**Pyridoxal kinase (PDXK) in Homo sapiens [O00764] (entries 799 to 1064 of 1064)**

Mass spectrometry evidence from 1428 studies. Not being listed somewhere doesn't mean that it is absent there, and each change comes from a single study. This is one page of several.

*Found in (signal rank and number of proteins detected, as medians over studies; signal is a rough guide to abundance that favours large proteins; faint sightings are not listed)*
TIG-3 cells — rank 3900 of 6700 (1 study)
1BR3-hTERT cells — rank 4100 of 7400 (1 study)
D283 Med cells — rank 4700 of 9600 (1 study)
NCI-H23 cells — rank 3800 of 6100 (2 studies, 1700 to 5900)
KM12L4a cells — rank 3800 of 5600 (1 study)
fibroblasts (Homo sapiens with Human betaherpesvirus 5) — rank 4300 of 6900 (1 study)
293T cells (Homo sapiens with Severe acute respiratory syndrome coronavirus 2) — rank 4600 of 7600 (1 study)
Mast97 cells — rank 5100 of 8700 (1 study)
MAST109 cells — rank 5400 of 8700 (1 study)
KYSE-270 cells — rank 5300 of 8300 (1 study)
MEL202 R625G-DEG cells — rank 5300 of 7900 (1 study)

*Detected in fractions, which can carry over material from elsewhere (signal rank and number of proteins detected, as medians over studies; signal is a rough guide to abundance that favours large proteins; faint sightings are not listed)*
frontal cortex, sarkosyl-insoluble fraction — rank 95 of 2100 (1 study)
breast adipose tissue, extracellular vesicles — rank 120 of 2300 (1 study)
hippocampus, RIPA buffer extract — rank 230 of 4200 (1 study)
hippocampus, lysis buffer extract — rank 250 of 4300 (1 study)
cerebral cortex, insoluble fraction — rank 140 of 1200 (1 study)
cerebral cortex, microvessels — rank 330 of 6100 (1 study)
cerebellum, extracellular matrix — rank 86 of 390 (1 study)
angular gyrus, Sarkosyl-soluble fraction — rank 280 of 4000 (1 study)
parietal cortex, extracellular matrix — rank 130 of 590 (1 study)
hippocampus, extracellular matrix — rank 120 of 500 (1 study)
monocyte-derived macrophages, culture medium — rank 180 of 930 (1 study)
retina, lysis buffer extract — rank 390 of 4400 (1 study)
Capan-2 cells, culture medium — rank 140 of 560 (1 study)
pancreatic ductal adenocarcinoma cells, secretome — rank 350 of 3100 (1 study)
MHCC97L cells, culture medium — rank 210 of 1100 (1 study)
seminal plasma, extracellular vesicles — rank 320 of 2200 (1 study)
brain white matter, myelin — rank 520 of 4600 (1 study)
neutrophils, cytosol — rank 300 of 1500 (1 study)
BEAS-2B cells, cytoplasm — rank 480 of 3800 (1 study)
MCF-7 cells, extracellular vesicles — rank 380 of 2300 (2 studies, 350 to 400)
THP-1 cells, culture medium — rank 350 of 2000 (1 study)
fibroblasts, cytosol — rank 620 of 6100 (1 study)
fibroblasts, cytosol (Homo sapiens with Murine respirovirus) — rank 620 of 5900 (1 study)
PLB-985 cells, extracellular vesicles — rank 340 of 1500 (1 study)
lung, soluble fraction — rank 420 of 2300 (1 study)
brain microvessels, microvessels — rank 350 of 1600 (1 study)
16HBE14o- cells, extracellular vesicles — rank 300 of 1200 (1 study)
MHCC97L cells, extracellular vesicles — rank 340 of 1500 (1 study)
cerebral cortex, sarkosyl-insoluble fraction — rank 380 of 1800 (1 study)
naive pluripotent stem cells, chromatin — rank 680 of 5600 (1 study)
circulating angiogenic cells, culture medium — rank 310 of 1100 (1 study)
16HBE14o- cells, microvesicles — rank 580 of 3800 (1 study)
urine, extracellular vesicles — rank 440 of 2200 (2 studies, 270 to 610)
PC-3 cells, extracellular vesicles — rank 560 of 3600 (1 study)
PLB-985 cells, extracellular vesicles (Homo sapiens with Aspergillus fumigatus) — rank 370 of 1500 (1 study)
bronchoalveolar lavage fluid, depleted of abundant proteins — rank 400 of 1700 (1 study)
SW480 cells, culture medium — rank 620 of 3700 (2 studies, 600 to 630)
SUIT-2 cells, culture medium — rank 450 of 1900 (1 study)
engineered vascular tissue, ECM-enriched extract (guanidine) — rank 930 of 7800 (1 study)
brain, sarkosyl-insoluble fraction — rank 540 of 2500 (1 study)
retina, RIPA buffer extract — rank 740 of 4600 (1 study)
glioblastoma cells, culture medium — rank 540 of 2400 (1 study)
LNCaP cells, extracellular vesicles — rank 680 of 3800 (1 study)
nasal epithelial cells, mucus — rank 730 of 4000 (1 study)
engineered vascular tissue, soluble extract — rank 1000 of 8100 (1 study)
bronchial epithelial cells, mucus — rank 740 of 4000 (1 study)
SiHa cells, cytoplasm — rank 560 of 2200 (1 study)
HEK293 cells, cytosol — rank 570 of 2200 (2 studies, 260 to 890)
MIHA cells, extracellular vesicles — rank 520 of 1800 (1 study)
angular gyrus, sarkosyl-insoluble fraction — rank 1100 of 7500 (1 study)
LS1034 cells, culture medium — rank 950 of 5700 (1 study)
U937 cells, culture medium — rank 580 of 2100 (1 study)
MDA-MB-231 cells, cytosol — rank 820 of 4200 (1 study)
foreskin fibroblasts, cytoplasm — rank 970 of 5900 (1 study)
MIA PaCa-2 cells, soluble fraction — rank 570 of 2000 (1 study)
white matter, extracellular vesicles — rank 760 of 3500 (1 study)
virions (Human betaherpesvirus 5 with Homo sapiens) — rank 680 of 2800 (1 study)
Caco-2 cells, culture medium — rank 580 of 2000 (1 study)
16HBE14o- cells, microvesicles (Homo sapiens with Mycobacteroides abscessus) — rank 880 of 4500 (1 study)
IMR-90 cells, soluble fraction — rank 1100 of 7100 (1 study)
BxPC-3 cells, culture medium — rank 700 of 2600 (1 study)
MDA-MB-468 cells, culture medium — rank 700 of 2400 (1 study)
myotubes, culture medium — rank 720 of 2500 (1 study)
HCT116 cells, cytoplasm — rank 760 of 2700 (1 study)
HEK293F cells, cytoplasm — rank 1100 of 5700 (1 study)
pancreatic cancer cell lines, cell surface — rank 880 of 3600 (1 study)
HUVEC, culture medium — rank 840 of 3100 (1 study)
cerebral cortex, synaptoneurosomes — rank 1100 of 5400 (1 study)
fetal cortex cerebroids, cellular CHAPS-soluble fraction — rank 810 of 2700 (1 study)
iPSC-derived cortical neurons, insoluble fraction — rank 920 of 3200 (1 study)
HBEC34-KT cells, culture medium — rank 1200 of 5000 (1 study)
K562 cells, NP-40-soluble fraction — rank 1300 of 5400 (1 study)
U2OS cells, mitochondria-enriched membranes — rank 1100 of 3900 (1 study)
colorectal cancer cell lines, culture medium — rank 1100 of 4100 (1 study)
LAPC-4 cells, extracellular vesicles — rank 1500 of 5600 (1 study)
A549 cells, late endosomes (Homo sapiens with Influenza A virus) — rank 1800 of 7200 (1 study)
A549 cells, early endosomes (Homo sapiens with Influenza A virus) — rank 2100 of 7400 (1 study)

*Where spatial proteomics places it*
cytosol — U2OS cells, Flp-In 293 cells, HEK293 cells, SGBS adipocytes, SGBS preadipocytes, THP-1 cells, iNeurons, iPSC-CMs, CFBE41o- cells, A549 cells

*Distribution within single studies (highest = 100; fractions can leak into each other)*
kidney cancer cell lines 100, large intestine cancer cell lines 67, pleura cancer cell lines 66, thyroid cancer cells 64, down to soft tissue cancer cell lines 25
CAL-51 cells 100, HCC1143 cells 83, MCF7 cells 60, HCC1419 cells 56, down to HCC38 cells 38
HCC1599 cells 100, MDA-MB-468 cells 55, BT-549 cells 54, SUM185PE cells 48, down to MDA-MB-453 cells 35
cortical neurons 100, neural progenitor cells 26, induced pluripotent stem cells 25
foreskin fibroblasts 100, embryoid bodies 62, induced pluripotent stem cells 51
foreskin fibroblasts 100, embryoid bodies 56, embryonic stem cells 53
Caki-2 cells 100, A-498 cells 88, ACHN cells 60, Caki-1 cells 27, down to ECRF24 cells 16
SET-2 cells 100, SKM-1 cells 69, Mono-Mac-6 cells 64, UT-7 cells 60, down to RS4;11 cells 8
COG-LL-394h cells 100, TALL-104 cells 98, COG-LL-356h cells 86, MHH-CALL-2 cells 82, down to HPB-ALL cells 28
TT cells 100, SU.86.86 cells 85, COR-L24 cells 69, KYSE-270 cells 19
foreskin fibroblasts 100, 2102Ep cells 55, embryonic stem cells 38
CAL-33 cells 100, HEK293T cells 52, SK-N-AS cells 33, Jurkat cells 29
adipocytes 100, white adipose tissue 25, stromal vascular fraction 6
U2OS cells 100, RPE1 cells 69, HCT116 cells 60, HEK293T cells 52
PLC/PRF/5 cells 100, HuH-6 cells 73, SNU-182 cells 66, PH5CH hepatocytes 58, down to HLE cells 15
MM.1S cells extracellular vesicles 100, U266 cells extracellular vesicles 10, H929 cells extracellular vesicles 3
HPAC cells 100, AsPC-1 cells 99, SW1990 cells 59, PANC-1 cells 29, down to Panc 10.05 cells 17
PLC/PRF/5 cells 100, Huh-6 cells 73, SNU-182 cells 66, PH5CH cells 58, down to HLE cells 15
NCI-H1975 cells culture medium 100, NCI-H1437 cells culture medium 88, NCI-H23 cells culture medium 36
GIN8 cells 100, GIN31 cells 96, astrocytes 84
GIN8 cells membranes 100, GIN31 cells membranes 91, astrocytes membranes 65, GIN28 cells membranes 47
SK-OV-3 cells 100, KURAMOCHI cells 41, OVSAHO cells 22, NIH:OVCAR-3 cells 22, down to ES-2 cells 7
fractions of neural stem cells: cytosol 100, whole 86, nucleus 28
fractions of MDA-MB-231 cells: small extracellular vesicles 100, blebbisomes 60, motile vesicles 57, large extracellular vesicles 47

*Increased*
primary human alveolar type 2 epithelial cells cultured in decellularized human lung slices (newly synthesized proteins); TGF-β1 (2 ng/ml, days 7-13) vs untreated, both at day 13: 2.3x (n=4)
ascending colon biopsies from pediatric patients; Crohn's disease affected area vs control: 1.9x (n=32)
chromatin fraction of human BLaER1 cells; 24 h after induction vs uninduced, both DMSO vehicle: 2.5x (n=3)
human Calu-3 cells; SARS-CoV-2 infection (24 h) vs mock: 1.6x (n=3)
engineered cardiac microtissues from human embryonic stem cell-derived cardiomyocytes and fibroblasts; hESC-macrophage engraftment vs no macrophages, day 3: 1.5x (n=7)
engineered cardiac microtissues from human embryonic stem cell-derived cardiomyocytes and fibroblasts; hESC-macrophage engraftment vs no macrophages, day 14: 1.7x (n=9)
human cerebral organoids derived from stem cells; day 70 vs day 0 of differentiation: 1.5x (n=4)
human cerebral organoids derived from stem cells; day 120 vs day 0 of differentiation: 1.9x (n=4)
differentiated epithelial cells of human colon organoids grown in vitro vs stem cells of human colon organoids grown in vitro; differentiated cells vs stem cells: 1.8x (n=3)
cortical neurons differentiated from human induced pluripotent stem cells vs neural progenitor cells differentiated from human induced pluripotent stem cells; neurons vs neural progenitor cells: 3.8x (n=6)
10-week cortical organoids differentiated from human induced pluripotent stem cells vs human induced pluripotent stem cells (UCLiOO017-A-1 line); cortical organoids (IDMA medium) vs undifferentiated iPSCs: 5.6x (n=3)
10-week cortical organoids differentiated from human induced pluripotent stem cells vs human induced pluripotent stem cells (UCLiOO017-A-1 line); cortical organoids (BrainPhys medium) vs undifferentiated iPSCs: 3.2x (n=3)
adipocytes differentiated in culture from stromal vascular fraction cells of human subcutaneous adipose tissue; rosiglitazone vs solvent control: 2.3x (n=7)
human HAP1 cells; IFNα2a vs untreated, in USP18 knockout: 2x (n=3)
human HCC827 lung adenocarcinoma cells; gefitinib-resistant HCC827/GR vs parental HCC827: 1.8x (n=3)
human HCT116 colorectal cancer cells; miR-497-5p mimic vs negative control mimic: 1.5x (n=3)
cytosolic fraction of human HEK293 cells; Tim8b knockout vs wild type, both untreated: 1.5x (n=3)
human HEK293 cells; COX6B1 knockout vs wild type: 2x (n=3)
human HEK293 cells; ATP5F1B knockout vs wild type: 1.6x (n=3)
human HEK293T cells; MG132 vs DMSO in cysteine-free medium: 2.4x (n=4)
CD34-positive hematopoietic stem cells from mobilized peripheral blood of healthy donors, expanded in vitro; 14 days on 2D polystyrene vs day 0: 1.7x (n=4)
CD34-positive hematopoietic stem cells from mobilized peripheral blood of healthy donors, expanded in vitro; 14 days on 3D PDMS scaffolds vs day 0: 2x (n=4)
human induced pluripotent stem cells undergoing hepatogenic differentiation; day 12 of hepatogenic differentiation vs day 0 undifferentiated: 2.4x (n=4)
human induced pluripotent stem cells undergoing hepatogenic differentiation; day 12 of HC3X differentiation vs day 0 undifferentiated: 3.1x (n=4)
human induced pluripotent stem cells undergoing hepatogenic differentiation; day 20 of HC3X differentiation vs day 0 undifferentiated: 3.7x (n=4)
human hTERT RPE-1 retinal pigment epithelial cells; ionizing radiation-induced senescence vs proliferating cells: 1.8x (n=4)
human Huh7.5 hepatoma cells transduced with lentivirus; dengue virus 2 infection vs mock, in empty-vector control cells: 2.5x (n=5)
NP-40-insoluble fraction of human IMR90 lung fibroblasts; replicative senescent vs proliferative, both ATP-supplemented: 1.5x (n=4)
induced hepatocytes differentiated from human iPSCs in culture vs human induced pluripotent stem cells; induced hepatocytes vs iPSCs, both control: 2.5x (n=5)
human hiPSC-derived Ngn2-induced neurons vs human hiPSCs; Ngn2-induced neurons (18 days) vs hiPSCs: 2.1x (n=2)
H9 human embryonic stem cells differentiating into induced neurons by NGN2 induction; day 8 vs day 0 of neuronal differentiation: 1.4x (n=2)
H9 human embryonic stem cells differentiating into induced neurons by NGN2 induction; day 10 vs day 0 of neuronal differentiation: 1.8x (n=2)
H9 human embryonic stem cells differentiating into induced neurons by NGN2 induction; day 12 vs day 0 of neuronal differentiation: 2.2x (n=2)
human iPSC-derived NGN2-induced glial-free excitatory neurons (igNeurons) differentiated from iPSCs; day 15 vs day 9 of differentiation: 1.5x (n=3)
human iPSC-derived NGN2-induced glial-free excitatory neurons (igNeurons) differentiated from iPSCs; day 40 neurons vs undifferentiated iPSCs: 3.6x (n=3)
small extracellular vesicles from the supernatant of human iPSC-derived astrocytes; TNFα and IL-1β stimulation (14 days) vs unstimulated: 1.7x (n=5)
human iPSC-derived cardiomyocytes; day 60 vs day 5 of maturation, wild type: 2.4x (n=3)
human iPSC-derived cardiomyocytes; day 60 vs day 5 of maturation, cTnC D65A mutant: 3x (n=3)
human iPSC-derived endothelial cells vs human induced pluripotent stem cells; iPSC-derived endothelial cells (day 21) vs undifferentiated iPSCs: 2.6x (n=3)
human induced pluripotent stem cells differentiated into keratinocytes in culture; day 17 of differentiation vs day 0: 2.2x (n=5)
human KOLF2.1J iPSCs differentiated into neurons in culture; day 28 of neuronal differentiation vs undifferentiated iPSCs: 1.9x (n=5)
human jejunal enteroids derived from adult stem cells; apical-out suspension culture vs Matrigel culture, both in differentiation medium for 6 days: 1.6x (n=4)
lysosomes isolated by Lyso-IP from human K562 CRISPRi cells (total lysosomal extract); ATP6V1E1 knockdown vs non-targeting control: 1.5x (n=3)
immortalized human KM155C25 skeletal muscle satellite cells; differentiation day 1 (24 h) vs proliferating myoblasts (day -1): 1.3x (n=3)
immortalized human KM155C25 skeletal muscle satellite cells; differentiation day 2 (48 h) vs proliferating myoblasts (day -1): 1.4x (n=3)
immortalized human KM155C25 skeletal muscle satellite cells; differentiation day 3 (72 h) vs proliferating myoblasts (day -1): 1.5x (n=3)
immortalized human KM155C25 skeletal muscle satellite cells; differentiation day 4 (96 h) vs proliferating myoblasts (day -1): 1.6x (n=3)
human LN-229 glioblastoma cells stably expressing shRNA; HOTAIRM1 shRNA knockdown vs non-target shRNA: 1.7x (n=4)
human LUHMES cells differentiated towards neurons in culture; day 15 of differentiation vs day 0, wild type: 2.7x (n=3)
monocyte-derived myeloid cells from healthy human blood donors vs monocytes from healthy human blood donors; M1 macrophages vs monocytes: 1.7x (n=3)
monocyte-derived myeloid cells from healthy human blood donors vs monocytes from healthy human blood donors; M2 macrophages vs monocytes: 1.6x (n=3)
human MCF10A cells; TGF-β1 (10 days) vs untreated: 1.6x (n=2)
human MCF-7 breast cancer cells FACS-sorted from 3D spheroids; co-culture with neural progenitor cells vs spheroids alone: 1.4x (n=4)
human MDA-MB-231 triple-negative breast cancer cells; cisplatin-resistant vs cisplatin-sensitive: 1.7x (n=3)
human MDA-MB-231 breast cancer cells; NEDD4 siRNA knockdown vs control siRNA: 1.4x (n=3)
human MDA-MB-231 breast cancer cells; palbociclib (7 days) vs DMSO, in serum-containing medium: 1.4x (n=2)
human MDA-MB-231 breast cancer cells; palbociclib (7 days) vs DMSO, serum-free medium for the last 24 h: 1.5x (n=3)
WHO grade I meningioma tumour tissue from patients; formalin-fixed paraffin-embedded vs fresh frozen preservation: 1.7x (n=8)
human MRC-5 lung fibroblast cells; baicalein vs control, both stimulated with TGF-β1: 1.6x (n=3)
hSYN1::dTomato-positive cells FACS-sorted from telencephalic organoids grown from human H9 dual reporter stem cells; day 120 vs day 40 in hSYN1::dTomato+ neurons: 1.5x (n=3)
human PANC-1 pancreatic cancer cells; RMC-7977 (168 h) vs DMSO: 3x (n=3)
pancreatic cells differentiated in vitro from human embryonic stem cell line HUES8; day 59 duct-like organoids vs day 13 pancreatic progenitors: 1.7x (n=3)
human PC3 prostate cancer cells vs human RWPE-1 benign prostate epithelial cells; PC3 prostate cancer cells vs benign RWPE-1 cells, both in MEM: 1.9x (n=3)
human ReNcell neural stem cells differentiated into neurons; day 18 vs day 0 of neuronal induction, 2D culture: 1.5x (n=2)
human ReNcell neural stem cells differentiated into neurons; day 8 vs day 0 of neuronal induction, 3D culture: 1.6x (n=2)
human ReNcell neural stem cells differentiated into neurons; day 18 vs day 0 of neuronal induction, 3D culture: 1.6x (n=2)
human RPE1 cells arrested in G1 with palbociclib; palbociclib 6 days vs 2 days: 1.4x (n=3)
human SH-SY5Y neuroblastoma cells; retinoic acid then retinoic acid plus TPA in 3% FBS for 6 days vs undifferentiated: 1.7x (n=3)
sonicate fluid from arthroplasty components removed at revision surgery from people; periprosthetic joint infection vs non-infectious arthroplasty failure: 1.5x (n=24)
postoperative abdominal drain fluid from patients after pancreatic surgery; postoperative leakage vs no leakage, day 3 after surgery: 1.6x (n=14)
human SW1222 colorectal cancer cells; hypoxia vs normoxia, both at pH 7.4: 1.5x (n=3)
human SW1222 colorectal cancer cells; hypoxia vs normoxia, both at pH 6.4: 2x (n=3)
tear fluid collected on Schirmer strips from human adults; Sjögren's syndrome dry eye vs healthy subjects: 1.9x (n=6)
intact dorsal forebrain-enriched telencephalic organoids grown from human H9 embryonic stem cells; day 60 vs day 40: 1.3x (n=3)
PMA-differentiated human THP-1 macrophages vs human THP-1 cells; PMA-differentiated M0 macrophages vs undifferentiated THP-1 monocytes: 2.6x (n=3)
human WaGa Merkel cell carcinoma cells; TA shRNA knockdown vs no knockdown, both with doxycycline for 9 days: 1.5x (n=3)

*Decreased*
human A1847 ovarian cancer cells; dBET6-resistant vs parental: 2.3x (n=4)
human A1847 ovarian cancer cells; thalidomide-degrader-resistant vs parental: 2.1x (n=4)
human A375 melanoma cells; CR-1-31-B (10 nM, 36 h) vs DMSO: 1.8x (n=4)
extracellular vesicles isolated from human amniotic fluid; term vs second trimester gestation: 1.6x (n=6)
angular gyrus of human brain, sarkosyl-insoluble fraction; Alzheimer's disease vs age-matched controls: 1.7x (n=44)
primary B cells isolated from human peripheral blood and cultured; EBV infection (2 days) vs uninfected: 1.7x (n=3)
primary B cells isolated from human peripheral blood and cultured; EBV infection (4 days) vs uninfected: 2.2x (n=3)
primary B cells isolated from human peripheral blood and cultured; EBV infection (7 days) vs uninfected: 1.8x (n=3)
sorted CD14++CD16- classical blood monocytes of adults; ARDS vs healthy control: 3.3x (n=4)
human bone marrow-derived mesenchymal stromal cells expanded in culture; adipogenic differentiation (14 days) vs undifferentiated: 2.4x (n=5)
brain tissue from human donors; c9+FTLD-TDP vs healthy control: 2.6x (n=10)
cultured human cells; STM METTL3 inhibitor vs DMSO: 1.4x (n=4)
human neocortex-derived neuroepithelial stem cell cultures; 60 days of differentiation vs undifferentiated stem cells: 1.5x (n=3)
esophageal epithelial biopsies from adults; eosinophilic esophagitis vs healthy control: 1.8x (n=10)
frontal cortex tissue homogenates from human donors; Alzheimer's disease (Braak 4-6) vs non-demented controls (Braak 0-3): 1.6x (n=30)
frontal cortex tissue homogenates from human donors; cerebral amyloid angiopathy vs non-demented controls (Braak 0-3): 3.1x (n=5)
human HFF-1 foreskin fibroblasts; HCMV infection (72 h) vs mock, in wild-type cells: 1.7x (n=4)
human KOLF2.1J iPSCs differentiated into neurons in culture; day 7 of neuronal differentiation vs undifferentiated iPSCs: 1.9x (n=5)
human Ff-I01 iPSCs differentiated into hepatocyte-like cells in 2D culture; day 7 of differentiation vs day 0 iPSCs: 1.9x (n=3)
human Ff-I01 iPSCs differentiated into hepatocyte-like cells in 2D culture; day 9 of differentiation vs day 0 iPSCs: 1.6x (n=3)
human Ff-I01 iPSCs differentiated into hepatocyte-like cells in 2D culture; day 11 of differentiation vs day 0 iPSCs: 1.6x (n=3)
human Ff-I01 iPSCs differentiated into hepatocyte-like cells in 2D culture; day 13 of differentiation vs day 0 iPSCs: 1.4x (n=3)
human Ff-I01 iPSCs differentiated into hepatocyte-like cells in 2D culture; day 17 of differentiation vs day 0 iPSCs: 1.8x (n=2)
early-stage non-small cell lung cancer tumours; large cell neuroendocrine carcinoma vs adenocarcinoma: 1.4x (n=10)
FACS-sorted green-labelled human M1B26 cells (transformed MCF10A derivative) vs FACS-sorted red-labelled human MCF10A breast epithelial cells; transformed M1B26 cells vs MCF10A cells: 1.5x (n=5)
monocyte-derived myeloid cells from healthy human blood donors; CAF-induced MDSC vs immature dendritic cells: 1.7x (n=3)
human PaTu-8902 pancreatic cancer cells; 500 nM brequinar (7 days) vs DMSO: 1.5x (n=3)
full-thickness skin biopsies from leg wounds of healthy older adults; 7 days after wounding vs 1 day after wounding: 1.4x (n=14)
human SK-N-BE2 neuroblastoma cells; VZV infection (30 h) vs uninfected: 2x (n=4)
human SKOV3-IP1 ovarian cancer cells; 500 nM decitabine vs untreated: 2.6x (n=3)
patient-derived SU-DIPGXIII diffuse midline glioma cells; FB23-2 (8 µM, 24 h) vs DMSO: 1.6x (n=3)
human SW620 colorectal cancer cells; oxaliplatin vs untreated, both with scramble siRNA: 3.6x (n=3)
human naive pluripotent stem cells differentiated in 2D culture toward trophectoderm; 2% DMSO vs N2B27 medium without DMSO: 1.6x
extracellular vesicles from human U266 multiple myeloma cells vs extracellular vesicles from human MM.1s multiple myeloma cells; U266 EVs vs MM.1s EVs: 8.6x (n=3)
human UM-Chor1 chordoma cells expressing Cas9; TBXT-inhibiting DARPin D4 vs control DARPin E3_5, both with non-targeting sgRNA: 2.3x (n=3)
human UM-Chor1 chordoma cells expressing Cas9; TBXT-inhibiting DARPin D4 vs control DARPin E3_5, both with IGFBP3 knockout: 1.9x (n=3)
decalcified lumbar vertebral cancellous bone from human cadavers; osteoblastic vs osteolytic prostate cancer bone metastasis: 2.1x (n=14)

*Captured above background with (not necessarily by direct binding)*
anti-HA pull-downs from human A549 cells expressing HA-tagged viral proteins; HA-SARS-CoV-2 ORF3 pull-down vs control pull-down: 3.8x (n=4)
streptavidin pull-downs from human HEK293T cell lysate; Ap3A photoaffinity probe with UV vs beads only: quantified only in Ap3A probe (n=3)
streptavidin pull-downs from human HEK293T cell lysate; Ap3A photoaffinity probe vs control compound con-1: quantified only in Ap3A probe (n=3)
streptavidin pull-downs from human HEK293T cell lysate; Ap3A photoaffinity probe with UV vs without UV: quantified only in Ap3A probe (n=3)
human L3.6pl pancreatic cancer cells; 3D spheroids (tumor-initiating cell enriched) vs 2D culture: 1.3x (n=2)
streptavidin pull-downs of cell-surface proximity-labelled human MEL562 melanoma cells; TLR7 probe vs IgG control: 25x (n=3)
APEX2 proximity-labelling streptavidin pull-downs from human U2OS Flp-In T-REx cells expressing mitochondria-anchored FRB-FIS1; APEX2-ULK1 wild type vs APEX2 alone, both tethered to mitochondria: quantified only in ULK1 wild-type (n=3)

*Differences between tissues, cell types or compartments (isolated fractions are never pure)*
Homo sapiens; embryonal carcinoma cells vs foreskin fibroblasts: 1.7x lower (n=3)
Homo sapiens; primary adipocytes vs stromal vascular fraction: 16x higher (n=7)
extracellular vesicles isolated by density gradient from postmortem brain tissue of individuals with Alzheimer's disease; density fraction 4 (endo-lysosomal-enriched EVs) vs fraction 1 (plasma membrane-enriched EVs): 2.3x higher (n=8)
extracellular vesicles isolated by density gradient from postmortem brain tissue of individuals with Alzheimer's disease; density fraction 8 vs fraction 1: 2.6x higher (n=5)
Homo sapiens CD4+ T cells; nucleus vs cytosol, resting cells: 3.1x lower (n=3)
Homo sapiens CD4+ T cells; membrane/organelle fraction vs cytosol, resting cells: 2.7x lower (n=3)
cortical brain tissue of healthy adult humans; isolated cerebral vessels vs bulk cortical tissue: 3x lower (n=4)
Homo sapiens; embryonic stem cells vs foreskin fibroblasts: 2.2x lower (n=3)
laser-capture microdissected formalin-fixed lung tissue from humans; epithelium overlying fibroblastic foci vs IPF alveoli: 1.8x higher (n=11)
Homo sapiens; fibroblasts vs iPSCs: 1.8x higher (n=3)
Homo sapiens; foreskin fibroblasts vs H9 embryonic stem cells: 1.5x higher (n=3)
Homo sapiens; foreskin fibroblasts vs HS980 embryonic stem cells: 1.9x higher (n=3)
Homo sapiens foreskin fibroblasts; nuclear vs cytoplasmic fraction, mock-infected: 7.6x lower (n=3)
Homo sapiens; HCT116 vs HCT15 cells, both with BSA vehicle: 2.1x lower (n=6)
Homo sapiens HEK293F cells; nuclear fraction vs cytoplasmic fraction: quantified only in cytoplasm input (n=4)
Homo sapiens; HLE cells vs PH5CH hepatocytes: 3.2x lower (n=3)
Homo sapiens; KURAMOCHI vs OVSAHO cells: 1.8x higher (n=6)
Homo sapiens; KURAMOCHI vs NIHOVCAR3 cells: 1.9x higher (n=6)
Homo sapiens; KURAMOCHI vs CAOV3 cells: 2.4x higher (n=6)
Homo sapiens; MCF-7 vs HEK293 cells: 2.9x higher (n=3)
extracellular vesicles from human MDA-MB-231 breast cancer cells; MoVes vs small EVs: 1.7x lower (n=3)
Homo sapiens; monocytes vs CD8+ T cells: 3.5x higher (n=4)
human neural stem cells; nucleus vs whole cell input: 3.1x lower (n=4)
human neural stem cells; nucleus vs cytosol: 3.6x lower (n=4)
Homo sapiens; hSYN1::dTomato+ neurons vs SOX2::EGFP+ progenitors at day 120: 1.4x higher (n=3)
Homo sapiens; PC3 vs 22RV1 cells, both vehicle controls in full medium: 5.7x higher (n=2)
human SW480 colorectal cancer cells; small extracellular vesicles vs cell lysate: 1.7x higher (n=3)
human SW480 colorectal cancer cells; large extracellular vesicles vs cell lysate: 2x higher (n=3)
human SW480 colorectal cancer cells; small membrane-bound remnants vs cell lysate: 2.1x higher (n=3)
human SW620 colorectal cancer cells; small membrane-bound remnants vs cell lysate: 1.6x higher (n=3)
Homo sapiens; fibroblast-like synoviocytes vs mesenchymal stromal cells: 1.5x higher (n=5)
Homo sapiens; whole adipose tissue vs stromal vascular fraction: 4.3x higher (n=7)

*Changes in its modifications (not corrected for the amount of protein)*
K253 acetylation (O00764): human HAP1 cells; HDAC3 knockout with catalytically inactive HDAC3 vs wild type: 1.4x lower (n=3)